**golg-4 GOLGi associated coiled-coil protein homolog, Caenorhabditis elegans**

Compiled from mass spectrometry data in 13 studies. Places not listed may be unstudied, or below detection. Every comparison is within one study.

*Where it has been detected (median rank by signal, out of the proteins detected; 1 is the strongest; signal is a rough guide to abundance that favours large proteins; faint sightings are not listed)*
- young adult	no. 810 of 5400 (1 study)
- whole animal	no. 1100 of 5200 (2 studies, 1000 to 1100)
- whole organism	no. 1200 of 4500 (3 studies, 580 to 2000)
- intestine	no. 1000 of 1800 (1 study)
- larva	no. 1500 of 3300 (1 study)
- dauer larva	no. 1500 of 3100 (1 study)
- whole body	no. 2800 of 5100 (3 studies, 2500 to 3000)

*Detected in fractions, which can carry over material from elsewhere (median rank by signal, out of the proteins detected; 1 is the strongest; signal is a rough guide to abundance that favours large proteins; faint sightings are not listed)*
- whole-animal lysate, soluble fraction	no. 1100 of 4000 (1 study)

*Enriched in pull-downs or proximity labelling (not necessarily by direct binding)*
- DAF-16::TurboID pull-down vs control line pull-down, wild-type background — streptavidin pull-downs of biotinylated proteins from whole Caenorhabditis elegans animals — 38-fold (n=3)